# Arabidopsis thaliana HOS15 – WD40 repeat-containing protein HOS15

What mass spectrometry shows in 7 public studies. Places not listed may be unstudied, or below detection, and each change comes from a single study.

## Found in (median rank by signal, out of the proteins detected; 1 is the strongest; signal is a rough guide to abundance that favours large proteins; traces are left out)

seedling: no. 3200 of 5800 (3 studies, 2700 to 3800)
seed: no. 4600 of 7800 (1 study)

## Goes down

nitrogen starvation vs control with nitrogen, in atg8 nine-gene mutant, in Arabidopsis thaliana plants: 3x (n=4)

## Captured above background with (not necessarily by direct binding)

GBPL3-TurboID-3HA pull-down vs wild-type control pull-down, in streptavidin pull-downs from biotin-treated 7-day-old Arabidopsis thaliana seedlings: quantified only in GBPL3 bait (n=2)
CHR4 pull-down vs YFP alone, in GFP-trap pull-downs from nuclei of Arabidopsis thaliana shoot tissue: 13x (n=3)